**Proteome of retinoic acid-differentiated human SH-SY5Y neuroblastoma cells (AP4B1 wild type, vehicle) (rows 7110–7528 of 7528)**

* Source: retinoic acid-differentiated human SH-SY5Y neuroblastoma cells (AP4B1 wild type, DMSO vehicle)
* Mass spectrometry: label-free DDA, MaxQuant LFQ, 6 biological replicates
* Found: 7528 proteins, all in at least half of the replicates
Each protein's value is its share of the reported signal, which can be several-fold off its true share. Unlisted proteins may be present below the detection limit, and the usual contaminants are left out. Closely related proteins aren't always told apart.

Gene,Description,Amount (ppm)
CELSR2,Cadherin EGF LAG seven-pass G-type receptor 2,3.2
ZNF668,Zinc finger protein 668,3.2
SAMD8,Sphingomyelin synthase-related protein 1,3.2
POC5,Centrosomal protein POC5,3.2
GLT8D1,Glycosyltransferase 8 domain-containing protein 1,3.2
TGFBR1,TGF-beta receptor type-1,3.2
C18orf21,UPF0711 protein C18orf21,3.2
MBNL3,Muscleblind-like protein 3,3.2
DAPK1,Death-associated protein kinase 1,3.2
BTD,Biotinidase,3.2
SLC20A2,Sodium-dependent phosphate transporter 2,3.2
CPTP,Ceramide-1-phosphate transfer protein,3.2
MINK1,Misshapen-like kinase 1,3.2
PARP16,Protein mono-ADP-ribosyltransferase PARP16,3.2
MTFMT,"Methionyl-tRNA formyltransferase, mitochondrial",3.2
CCDC77,Coiled-coil domain-containing protein 77,3.2
RBM38/RBM24,RNA-binding protein 38,3.2
NDUFA1,NADH dehydrogenase [ubiquinone] 1 alpha subcomplex subunit 1,3.2
SGO2,Shugoshin 2,3.1
TBCCD1,TBCC domain-containing protein 1,3.1
CALCOCO1,Calcium-binding and coiled-coil domain-containing protein 1,3.1
HOOK2,Protein Hook homolog 2,3.1
SEZ6L,Seizure 6-like protein,3.1
KXD1,KxDL motif-containing protein 1,3.1
FAM89B,Leucine repeat adapter protein 25,3.1
RNF168,E3 ubiquitin-protein ligase RNF168,3.1
VLDLR,Very low-density lipoprotein receptor,3.1
SGCB,Beta-sarcoglycan,3.1
PIAS1,E3 SUMO-protein ligase PIAS1,3.1
CHEK2,Serine/threonine-protein kinase Chk2,3.1
VWA5B2,von Willebrand factor A domain-containing protein 5B2,3.1
RANBP17,Ran-binding protein 17,3.1
FAAP100,Fanconi anemia core complex-associated protein 100,3.1
FHDC1,FH2 domain-containing protein 1,3.1
GPBP1L1,Vasculin-like protein 1,3.1
FLRT3,Leucine-rich repeat transmembrane protein FLRT3,3
HMGN5,High mobility group nucleosome-binding domain-containing protein 5,3
BUB1,Mitotic checkpoint serine/threonine-protein kinase BUB1,3
TAB3,TGF-beta-activated kinase 1 and MAP3K7-binding protein 3,3
BDH1,"D-beta-hydroxybutyrate dehydrogenase, mitochondrial",3
CHRNB4,Neuronal acetylcholine receptor subunit beta-4,3
ZBTB34,Zinc finger and BTB domain-containing protein 34,3
KCTD7,BTB/POZ domain-containing protein KCTD7,3
TNKS,Poly [ADP-ribose] polymerase tankyrase-1,3
ZNF513,Zinc finger protein 513,3
FAM111B,Serine protease FAM111B,3
DNAJB14,DnaJ homolog subfamily B member 14,3
CDCA7L,Cell division cycle-associated 7-like protein,3
PFKFB4,"6-phosphofructo-2-kinase/fructose-2,6-bisphosphatase 4",3
TLX2,T-cell leukemia homeobox protein 2,3
WDR25,WD repeat-containing protein 25,3
LRRC49,Leucine-rich repeat-containing protein 49,3
FBXO6,F-box only protein 6,3
MTSS2,Protein MTSS 2,3
CDC7,Cell division cycle 7-related protein kinase,3
RMDN2,Regulator of microtubule dynamics protein 2,3
SHB,SH2 domain-containing adapter protein B,3
B3GALT6,"Beta-1,3-galactosyltransferase 6",3
NATD1,Protein NATD1,3
ELL,RNA polymerase II elongation factor ELL,3
MAFF,Transcription factor MafF,3
CENPX,Centromere protein X,3
RTN2,Reticulon-2,3
SNX16,Sorting nexin-16,3
PDSS2,All trans-polyprenyl-diphosphate synthase PDSS2,3
MPP1,55 kDa erythrocyte membrane protein,2.9
FAAH,Fatty-acid amide hydrolase 1,2.9
PRKCD,Protein kinase C delta type,2.9
NGRN,Neugrin,2.9
ZFAND3,AN1-type zinc finger protein 3,2.9
BMPR1A,Bone morphogenetic protein receptor type-1A,2.9
DPYD,Dihydropyrimidine dehydrogenase [NADP(+)],2.9
CILP2,Cartilage intermediate layer protein 2,2.9
RAD9A,Cell cycle checkpoint control protein RAD9A,2.9
CARD8,Caspase recruitment domain-containing protein 8,2.9
IFT43,Intraflagellar transport protein 43 homolog,2.9
MYBL2,Myb-related protein B,2.9
TMCC3,Transmembrane and coiled-coil domain protein 3,2.9
MFSD4B,Sodium-dependent glucose transporter 1,2.9
ZNF358,Zinc finger protein 358,2.9
CDC42EP3,Cdc42 effector protein 3,2.9
YOD1,Ubiquitin thioesterase OTU1,2.8
ZFYVE27,Protrudin,2.8
MITD1,MIT domain-containing protein 1,2.8
STARD10,START domain-containing protein 10,2.8
WHR1,Winged helix repair factor 1,2.8
SNRK,SNF-related serine/threonine-protein kinase,2.8
CSGALNACT2,Chondroitin sulfate N-acetylgalactosaminyltransferase 2,2.8
PALM3,Paralemmin-3,2.8
DCUN1D4,DCN1-like protein 4,2.8
C1GALT1C1,C1GALT1-specific chaperone 1,2.8
NFATC3,"Nuclear factor of activated T-cells, cytoplasmic 3",2.8
LATS1,Serine/threonine-protein kinase LATS1,2.8
PNPLA4,Patatin-like phospholipase domain-containing protein 4,2.8
PARP9,Protein mono-ADP-ribosyltransferase PARP9,2.8
JADE2,E3 ubiquitin-protein ligase Jade-2,2.8
RAB29,Ras-related protein Rab-7L1,2.8
MFHAS1,Malignant fibrous histiocytoma-amplified sequence 1,2.8
FAM193B,Protein FAM193B,2.8
GABRB3/GABRB2,Gamma-aminobutyric acid receptor subunit beta-3,2.8
ALKBH1,Nucleic acid dioxygenase ALKBH1,2.8
FEM1B,Protein fem-1 homolog B,2.8
HOXC5,Homeobox protein Hox-C5,2.8
RHPN2,Rhophilin-2,2.8
MSANTD4,Myb/SANT-like DNA-binding domain-containing protein 4,2.8
L3MBTL2,Lethal(3)malignant brain tumor-like protein 2,2.8
DNMBP,Dynamin-binding protein,2.7
MAP2K3,Dual specificity mitogen-activated protein kinase kinase 3,2.7
DNAJB4,DnaJ homolog subfamily B member 4,2.7
PYROXD1,Pyridine nucleotide-disulfide oxidoreductase domain-containing protein 1,2.7
OPRM1,Mu-type opioid receptor,2.7
BRWD3,Bromodomain and WD repeat-containing protein 3,2.7
CDK17,Cyclin-dependent kinase 17,2.7
MTG2,Mitochondrial ribosome-associated GTPase 2,2.7
TAF1,Transcription initiation factor TFIID subunit 1,2.7
DOLK,Dolichol kinase,2.7
FBXL15,F-box/LRR-repeat protein 15,2.7
ZNF530,Zinc finger protein 530,2.7
PLA2G4B/JMJD7,Cytosolic phospholipase A2 beta,2.7
BTBD9,BTB/POZ domain-containing protein 9,2.7
TBC1D10A,TBC1 domain family member 10A,2.7
PCGF6,Polycomb group RING finger protein 6,2.7
GID4,Glucose-induced degradation protein 4 homolog,2.7
MAPKAP1,Target of rapamycin complex 2 subunit MAPKAP1,2.6
TJAP1,Tight junction-associated protein 1,2.6
TP53,Cellular tumor antigen p53,2.6
SMDT1,"Essential MCU regulator, mitochondrial",2.6
UPP1,Uridine phosphorylase 1,2.6
AADAT,"Kynurenine/alpha-aminoadipate aminotransferase, mitochondrial",2.6
TP53INP2,Tumor protein p53-inducible nuclear protein 2,2.6
ARHGEF25,Rho guanine nucleotide exchange factor 25,2.6
PEX7,Peroxisomal targeting signal 2 receptor,2.6
ZNF496,Zinc finger protein 496,2.6
ABHD17A,Alpha/beta hydrolase domain-containing protein 17A,2.6
TULP4,Tubby-related protein 4,2.6
PI15,Peptidase inhibitor 15,2.6
TTC7B,Tetratricopeptide repeat protein 7B,2.6
BLTP2,Bridge-like lipid transfer protein family member 2,2.6
ZER1,Protein zer-1 homolog,2.5
KPNA5,Importin subunit alpha-6,2.5
ARG1,Arginase-1,2.5
DTWD2,tRNA-uridine aminocarboxypropyltransferase 2,2.5
CRYBG3,Very large A-kinase anchor protein,2.5
RPS6KB2,Ribosomal protein S6 kinase beta-2,2.5
RFFL,E3 ubiquitin-protein ligase rififylin,2.5
HASPIN,Serine/threonine-protein kinase haspin,2.5
WDTC1,WD and tetratricopeptide repeats protein 1,2.5
COL18A1,Collagen alpha-1(XVIII) chain,2.5
ZFYVE21,Zinc finger FYVE domain-containing protein 21,2.5
MAPK8IP2,C-Jun-amino-terminal kinase-interacting protein 2,2.5
CNTNAP5,Contactin-associated protein-like 5,2.5
EML2,Echinoderm microtubule-associated protein-like 2,2.5
TBC1D22B,TBC1 domain family member 22B,2.5
DTX3L,E3 ubiquitin-protein ligase DTX3L,2.5
BORCS8,BLOC-1-related complex subunit 8,2.4
ASB1,Ankyrin repeat and SOCS box protein 1,2.4
TCTN3,Tectonic-3,2.4
USP35,Ubiquitin carboxyl-terminal hydrolase 35,2.4
CASD1,N-acetylneuraminate (7)9-O-acetyltransferase,2.4
CTC1,CST complex subunit CTC1,2.4
B4GALNT4,N-acetyl-beta-glucosaminyl-glycoprotein 4-beta-N-acetylgalactosaminyltransferase 1,2.4
FZD3,Frizzled-3,2.4
STK35/PDIK1L,Serine/threonine-protein kinase 35,2.4
BACE1,Beta-secretase 1,2.4
CDIN1,CDAN1-interacting nuclease 1,2.4
MGARP,Protein MGARP,2.4
MUS81,Structure-specific endonuclease subunit MUS81,2.4
PTPRN,Receptor-type tyrosine-protein phosphatase-like N,2.4
FIGNL1,Fidgetin-like protein 1,2.4
RELL1,RELT-like protein 1,2.4
MARS2,"Methionine--tRNA ligase, mitochondrial",2.4
LONRF2,LON peptidase N-terminal domain and RING finger protein 2,2.4
RAB19,Ras-related protein Rab-19,2.4
PRKCZ,Protein kinase C zeta type,2.4
RPL22L1,Ribosomal protein eL22-like,2.4
PRNP,Major prion protein,2.4
STIM2,Stromal interaction molecule 2,2.4
RBM23,Probable RNA-binding protein 23,2.4
TMEM260,Protein O-mannosyl-transferase TMEM260,2.4
METRN,Meteorin,2.4
CDC25C,M-phase inducer phosphatase 3,2.3
SELENOW,Selenoprotein W,2.3
ZNF414,Zinc finger protein 414,2.3
PAPOLG,Poly(A) polymerase gamma,2.3
IDUA,Alpha-L-iduronidase,2.3
HNMT,Histamine N-methyltransferase,2.3
RBFA,"Putative ribosome-binding factor A, mitochondrial",2.3
ATG4A,Cysteine protease ATG4A,2.3
SNTA1,Alpha-1-syntrophin,2.3
SPATA33,Spermatogenesis-associated protein 33,2.3
PXK,PX domain-containing protein kinase-like protein,2.3
WEE1,Wee1-like protein kinase,2.3
RBM18,Probable RNA-binding protein 18,2.3
WDFY2,WD repeat and FYVE domain-containing protein 2,2.3
JAKMIP2,Janus kinase and microtubule-interacting protein 2,2.3
XYLB,Xylulose kinase,2.3
SHISA4,Protein shisa-4,2.3
POLR1H,DNA-directed RNA polymerase I subunit RPA12,2.3
RWDD3,RWD domain-containing protein 3,2.3
NMU,Neuromedin-U,2.3
TMEM62,Transmembrane protein 62,2.2
BCL9L,B-cell CLL/lymphoma 9-like protein,2.2
TPPP,Tubulin polymerization-promoting protein,2.2
ATXN1L,Ataxin-1-like,2.2
DPP8,Dipeptidyl peptidase 8,2.2
CLN6,Ceroid-lipofuscinosis neuronal protein 6,2.2
GALNT11,Polypeptide N-acetylgalactosaminyltransferase 11,2.2
NDUFAF6,"NADH dehydrogenase (ubiquinone) complex I, assembly factor 6",2.2
PHACTR1,Phosphatase and actin regulator 1,2.2
FBXO3,F-box only protein 3,2.2
LCOR,Ligand-dependent corepressor,2.2
EEF1AKMT2,EEF1A lysine methyltransferase 2,2.2
PPCDC,Phosphopantothenoylcysteine decarboxylase,2.2
LENG1,Leukocyte receptor cluster member 1,2.2
NSG1,Neuronal vesicle trafficking-associated protein 1,2.2
UQCC4,Ubiquinol-cytochrome c reductase complex assembly factor 4,2.2
DEF8,Differentially expressed in FDCP 8 homolog,2.2
FOXJ2,Forkhead box protein J2,2.2
UBE3D,E3 ubiquitin-protein ligase E3D,2.2
RNF150,RING finger protein 150,2.2
CLMP,CXADR-like membrane protein,2.1
ABCC4,ATP-binding cassette sub-family C member 4,2.1
OXR1,Oxidation resistance protein 1,2.1
AHNAK2,Protein AHNAK2,2.1
STK32C,Serine/threonine-protein kinase 32C,2.1
SEMA5B,Semaphorin-5B,2.1
ZNF197,Zinc finger protein 197,2.1
ZNF606,Zinc finger protein 606,2.1
TNFRSF10B,Tumor necrosis factor receptor superfamily member 10B,2.1
NAA60,N-alpha-acetyltransferase 60,2.1
AMOTL1,Angiomotin-like protein 1,2.1
CNOT6L,CCR4-NOT transcription complex subunit 6-like,2.1
IQCB1,IQ calmodulin-binding motif-containing protein 1,2.1
SLC6A8,Sodium- and chloride-dependent creatine transporter 1,2.1
L1RE1,LINE-1 retrotransposable element ORF1 protein,2.1
WDSUB1,"WD repeat, SAM and U-box domain-containing protein 1",2.1
FAM171A1,Protein FAM171A1,2.1
SPPL2B,Signal peptide peptidase-like 2B,2.1
RWDD2A,RWD domain-containing protein 2A,2.1
ETS1,Protein C-ets-1,2.1
ZNFX1,NFX1-type zinc finger-containing protein 1,2.1
UVSSA,UV-stimulated scaffold protein A,2.1
TERF1,Telomeric repeat-binding factor 1,2.1
CEP76,Centrosomal protein of 76 kDa,2
BBS5,BBSome complex member BBS5,2
STOX2,Storkhead-box protein 2,2
GMNN,Geminin,2
FKBPL,FK506-binding protein-like,2
ALKBH7,"Alpha-ketoglutarate-dependent dioxygenase alkB homolog 7, mitochondrial",2
AKAP10,"A-kinase anchor protein 10, mitochondrial",2
DENND4A,C-myc promoter-binding protein,2
MAN2C1,Alpha-mannosidase 2C1,2
PPP1R16A,Protein phosphatase 1 regulatory subunit 16A,2
C2orf76,UPF0538 protein C2orf76,2
OTULINL,Inactive ubiquitin thioesterase OTULINL,2
SNX13,Sorting nexin-13,2
BCORL1,BCL-6 corepressor-like protein 1,2
ZNF189,Zinc finger protein 189,2
GPC3,Glypican-3,2
ABHD14A,Protein ABHD14A,2
SREBF1,Sterol regulatory element-binding protein 1,2
FBXO42,F-box only protein 42,2
PLEKHG3,Pleckstrin homology domain-containing family G member 3,1.9
PPP2R3C,Serine/threonine-protein phosphatase 2A regulatory subunit B'' subunit gamma,1.9
ATF6,Cyclic AMP-dependent transcription factor ATF-6 alpha,1.9
PLEKHA7,Pleckstrin homology domain-containing family A member 7,1.9
BCL2L2,Bcl-2-like protein 2,1.9
NMNAT2,Nicotinamide/nicotinic acid mononucleotide adenylyltransferase 2,1.9
PDE8A,"High affinity cAMP-specific and IBMX-insensitive 3',5'-cyclic phosphodiesterase 8A",1.9
GORAB,RAB6-interacting golgin,1.9
WRAP73,WD repeat-containing protein WRAP73,1.9
TTC12,Tetratricopeptide repeat protein 12,1.9
CNK3/IPCEF1/CNKSR3,CNK3/IPCEF1 fusion protein,1.9
MBTPS1,Membrane-bound transcription factor site-1 protease,1.9
SHANK2,SH3 and multiple ankyrin repeat domains protein 2,1.9
CCDC174,Coiled-coil domain-containing protein 174,1.9
PAN3,PAN2-PAN3 deadenylation complex subunit PAN3,1.9
PHC3,Polyhomeotic-like protein 3,1.8
PPP1R12B,Protein phosphatase 1 regulatory subunit 12B,1.8
LUM,Lumican,1.8
SESN1,Sestrin-1,1.8
TRAM2,Translocating chain-associated membrane protein 2,1.8
FGD6,"FYVE, RhoGEF and PH domain-containing protein 6",1.8
FCSK,L-fucose kinase,1.8
RTN4R,Reticulon-4 receptor,1.8
ZNF777,Zinc finger protein 777,1.8
ZBTB12,Zinc finger and BTB domain-containing protein 12,1.8
ZNF580,Zinc finger protein 580,1.8
ZNF865,Zinc finger protein 865,1.8
TLNRD1,Talin rod domain-containing protein 1,1.8
CEP89,Centrosomal protein of 89 kDa,1.8
JRK,Jerky protein homolog,1.7
UBOX5,RING finger protein 37,1.7
RFXAP,Regulatory factor X-associated protein,1.7
FANCG,Fanconi anemia group G protein,1.7
ZBTB17,Zinc finger and BTB domain-containing protein 17,1.7
SLC35A1,CMP-sialic acid transporter,1.7
PRMT7,Protein arginine N-methyltransferase 7,1.7
ZBTB40,Zinc finger and BTB domain-containing protein 40,1.7
MAP3K1,Mitogen-activated protein kinase kinase kinase 1,1.7
MAML1,Mastermind-like protein 1,1.7
NDOR1,NADPH-dependent diflavin oxidoreductase 1,1.7
HPS1,BLOC-3 complex member HPS1,1.7
PLEKHG4,Puratrophin-1,1.6
BNIP3,BCL2/adenovirus E1B 19 kDa protein-interacting protein 3,1.6
DNAJB9,DnaJ homolog subfamily B member 9,1.6
CDK8,Cyclin-dependent kinase 8,1.6
MRS2,"Magnesium transporter MRS2 homolog, mitochondrial",1.6
PEDS1,Plasmanylethanolamine desaturase 1,1.6
TENT4B,Terminal nucleotidyltransferase 4B,1.6
JKAMP,JNK1/MAPK8-associated membrane protein,1.6
REXO1,RNA exonuclease 1 homolog,1.6
ZNHIT3,Zinc finger HIT domain-containing protein 3,1.5
TMEM94,Transmembrane protein 94,1.5
PRKCQ,Protein kinase C theta type,1.5
CYRIA,CYFIP-related Rac1 interactor A,1.5
MBOAT1,Membrane-bound glycerophospholipid O-acyltransferase 1,1.5
POLE2,DNA polymerase epsilon subunit 2,1.5
SUSD1,Sushi domain-containing protein 1,1.5
MTERF1,"Transcription termination factor 1, mitochondrial",1.5
ZBTB2,Zinc finger and BTB domain-containing protein 2,1.5
OTUD1,OTU domain-containing protein 1,1.5
LCORL,Ligand-dependent nuclear receptor corepressor-like protein,1.5
TBC1D19,TBC1 domain family member 19,1.5
ZNF770,Zinc finger protein 770,1.5
TBRG1,Transforming growth factor beta regulator 1,1.5
ARNT2,Aryl hydrocarbon receptor nuclear translocator 2,1.5
BMP7,Bone morphogenetic protein 7,1.5
PCMTD2,Protein-L-isoaspartate O-methyltransferase domain-containing protein 2,1.5
TAF13,Transcription initiation factor TFIID subunit 13,1.5
MLXIP,MLX-interacting protein,1.5
CSRNP3,Cysteine/serine-rich nuclear protein 3,1.4
ZNF260,Zinc finger protein 260,1.4
BARD1,BRCA1-associated RING domain protein 1,1.4
TMEM120B,Transmembrane protein 120B,1.4
DIP2A,Disco-interacting protein 2 homolog A,1.4
KMT2E,Inactive histone-lysine N-methyltransferase 2E,1.4
GNPTAB,N-acetylglucosamine-1-phosphotransferase subunits alpha/beta,1.4
HPCAL4,Hippocalcin-like protein 4,1.4
ARMCX5,Armadillo repeat-containing X-linked protein 5,1.4
FBXL8,F-box/LRR-repeat protein 8,1.4
SERPINI1,Neuroserpin,1.4
TRMT10A,tRNA methyltransferase 10 homolog A,1.4
FAM89A,Protein FAM89A,1.4
DGCR6L/DGCR6,Protein DGCR6L,1.4
TAF1B,TATA box-binding protein-associated factor RNA polymerase I subunit B,1.4
MSL3,MSL complex subunit 3,1.4
UBE2J2,Ubiquitin-conjugating enzyme E2 J2,1.4
ETV3,ETS translocation variant 3,1.3
USP6NL,USP6 N-terminal-like protein,1.3
ERN1,Serine/threonine-protein kinase/endoribonuclease IRE1,1.3
PARD6G,Partitioning defective 6 homolog gamma,1.3
KMT2B,Histone-lysine N-methyltransferase 2B,1.3
GRM7,Metabotropic glutamate receptor 7,1.3
DIRAS2,GTP-binding protein Di-Ras2,1.3
MFSD6,Major facilitator superfamily domain-containing protein 6,1.3
RIMKLB,Beta-citrylglutamate synthase B,1.3
TSR3,18S rRNA aminocarboxypropyltransferase,1.3
E4F1,Transcription factor E4F1,1.3
CLCN5,H(+)/Cl(-) exchange transporter 5,1.3
ZNF852/ZKSCAN7,Zinc finger protein 852,1.3
PLXDC2,Plexin domain-containing protein 2,1.3
FAM110B,Protein FAM110B,1.3
ZBTB41,Zinc finger and BTB domain-containing protein 41,1.3
SBK1,Serine/threonine-protein kinase SBK1,1.3
CCDC14,Coiled-coil domain-containing protein 14,1.3
TMEM39B,Transmembrane protein 39B,1.2
SEC14L2,SEC14-like protein 2,1.2
SPARC,SPARC,1.2
KIAA1614,Uncharacterized protein KIAA1614,1.2
THEMIS2,Protein THEMIS2,1.2
TFAP4,Transcription factor AP-4,1.2
MGAT1,"Alpha-1,3-mannosyl-glycoprotein 2-beta-N-acetylglucosaminyltransferase",1.2
TMCO3,Transmembrane and coiled-coil domain-containing protein 3,1.2
ACOT11,Acyl-coenzyme A thioesterase 11,1.2
ATP13A2,Polyamine-transporting ATPase 13A2,1.2
LACC1,Purine nucleoside phosphorylase LACC1,1.2
ZNF623,Zinc finger protein 623,1.2
LRRC73,Leucine-rich repeat-containing protein 73,1.2
HOMEZ,Homeobox and leucine zipper protein Homez,1.2
SLC9A7,Sodium/hydrogen exchanger 7,1.1
CEBPB,CCAAT/enhancer-binding protein beta,1.1
CEP95,Centrosomal protein of 95 kDa,1.1
CEP15,Centrosomal protein 15,1.1
MINDY4,Probable ubiquitin carboxyl-terminal hydrolase MINDY-4,1.1
FBXO4,F-box only protein 4,1.1
SETD6,N-lysine methyltransferase SETD6,1.1
TAF1A,TATA box-binding protein-associated factor RNA polymerase I subunit A,1.1
DOK1,Docking protein 1,1.1
SLC12A6,Solute carrier family 12 member 6,1.1
RASSF7,Ras association domain-containing protein 7,1.1
AGPAT2,1-acyl-sn-glycerol-3-phosphate acyltransferase beta,1.1
VCPKMT,Protein N-lysine methyltransferase METTL21D,1
CENPS,Centromere protein S,1
CRYL1,Lambda-crystallin homolog,1
SPOP,Speckle-type POZ protein,0.99
CFAP410,Cilia- and flagella-associated protein 410,0.99
RUSC2,AP-4 complex accessory subunit RUSC2,0.99
LGR5,Leucine-rich repeat-containing G-protein coupled receptor 5,0.98
SPECC1,Cytospin-B,0.96
TMEM177,Transmembrane protein 177,0.94
PANK1,Pantothenate kinase 1,0.93
SEMA3A,Semaphorin-3A,0.9
LAPTM4A,Lysosomal-associated transmembrane protein 4A,0.87
RCAN3,Calcipressin-3,0.87
TRPS1,Zinc finger transcription factor Trps1,0.87
UNC13A,Protein unc-13 homolog A,0.84
SLC26A11,Sodium-independent sulfate anion transporter,0.81
OTUD5,OTU domain-containing protein 5,0.76
EMC9,ER membrane protein complex subunit 9,0.73
AGFG2,Arf-GAP domain and FG repeat-containing protein 2,0.69
SLC35A5,UDP-sugar transporter protein SLC35A5,0.67
BEX4,Protein BEX4,0.65
PLEKHM3,Pleckstrin homology domain-containing family M member 3,0.48
SNAPC3,snRNA-activating protein complex subunit 3,0.44
H2AC6,Histone H2A type 1-C,0.38
ZDHHC7,Palmitoyltransferase ZDHHC7,0.35
ZNF436,Zinc finger protein 436,0.33
KIAA1671,Uncharacterized protein KIAA1671,0.29